== Phosphoinositide acyl-chain species in LPIAT1 knockout versus control mouse embryonic fibroblasts ==

LPIAT1, encoded by Mboat7, is an acyltransferase that puts arachidonic acid onto lysophosphatidylinositol. It is a main source of the arachidonoyl chain in inositol lipids. Immortalized mouse embryonic fibroblasts were given either a control guide RNA or one of two LPIAT1-targeting guide RNAs, and their phosphoinositide species were measured by supercritical fluid chromatography–tandem mass spectrometry after methylation.

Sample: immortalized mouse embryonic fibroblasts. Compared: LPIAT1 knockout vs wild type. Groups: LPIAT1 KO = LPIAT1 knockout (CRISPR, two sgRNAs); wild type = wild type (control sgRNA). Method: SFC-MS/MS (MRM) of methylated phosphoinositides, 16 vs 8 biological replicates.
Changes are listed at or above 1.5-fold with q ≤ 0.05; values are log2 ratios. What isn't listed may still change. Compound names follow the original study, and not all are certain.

Of 92 compounds tested, 42 were higher and 17 lower in “LPIAT1 KO” than in “wild type”.

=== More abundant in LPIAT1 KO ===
Molecule	Log2 ratio	Same direction in
PIP2 34:0	+2.1	16/16
PIP2(3,5) 32:1	+2.1	16/16
PIP2(3,5) 32:2	+2.0	16/16
PIP2(3,5) 34:2	+2.0	16/16
PIP2(3,5) 32:0	+2.0	16/16
PIP2(4,5) 32:2	+2.0	16/16
PIP2 34:2	+1.9	16/16
PIP2 32:2	+1.9	16/16
PIP2(3,5) 34:1	+1.8	16/16
PIP2 32:1	+1.8	16/16
PIP2 34:1	+1.7	16/16
PIP2 32:0	+1.7	16/16
PIP 32:1	+1.6	16/16
PIP2 36:2	+1.6	16/16
PIP2(4,5) 40:7	+1.5	16/16
PIP2(3,5) 34:0	+1.5	16/16
PIP2(4,5) 32:0	+1.5	16/16
PIP2(4,5) 32:1	+1.5	16/16
PIP2 36:0	+1.4	15/16
PIP2(4,5) 34:2	+1.4	16/16
PIP 34:1	+1.3	16/16
PIP2(4,5) 34:0	+1.3	16/16
PIP2(3,5) 36:2	+1.3	16/16
PIP2(4,5) 34:1	+1.3	16/16
PIP 32:2	+1.2	15/16
PIP2 36:1	+1.2	16/16
PIP 34:2	+1.2	16/16
PIP2(3,5) 36:1	+1.2	16/16
PIP2(3,5) 40:7	+1.1	16/16
PIP2(3,4) 40:7	+1.1	16/16
PIP2(4,5) 40:6	+1.1	16/16
PIP2(3,5) 36:0	+1.0	16/16
PIP2(3,5) 36:6	+1.0	15/16
PIP 34:0	+1.0	15/16
PIP2(4,5) 36:1	+1.0	16/16
PIP2(3,5) 40:5	+1.0	14/16
PIP2(3,4) 40:5	+0.9	16/16
PIP2(3,4) 40:6	+0.9	15/16
PIP 32:0	+0.8	13/16
PIP 40:6	+0.7	16/16
PIP2(4,5) 36:0	+0.7	16/16
PIP2(4,5) 36:2	+0.7	16/16

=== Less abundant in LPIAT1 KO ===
Name	Log2 ratio	Same direction in
PIP2(4,5) 38:4	-2.8	16/16
PIP 38:4	-2.6	16/16
PIP2(3,5) 38:4	-2.6	16/16
PIP2(3,4) 38:4	-2.3	16/16
PIP2(4,5) 38:3	-2.2	16/16
PIP2(3,4) 38:3	-1.8	16/16
PIP 38:3	-1.7	16/16
PIP2(4,5) 38:5	-1.7	16/16
PIP2(3,5) 38:3	-1.7	16/16
PIP 38:5	-1.6	16/16
PIP2(3,4) 38:5	-1.6	15/16
PIP2(3,5) 38:2	-1.4	16/16
PIP2(3,5) 38:5	-1.0	16/16
PIP 38:2	-0.9	15/16
PIP2(4,5) 38:2	-0.9	16/16
PIP2(4,5) 36:4	-0.8	16/16
PIP2(3,4) 38:2	-0.7	14/16

Species with 38 carbons (38:2 to 38:5), 38:4 most of all, fall in the PIP pool and in each of the three PIP2 isomers, with PI(4,5)P2 38:4 down almost sevenfold. Shorter 32- and 34-carbon species rise instead. This is the shift expected when arachidonate is loaded less efficiently onto the inositol lipid backbone, and the knockout lines came from two different guide RNAs.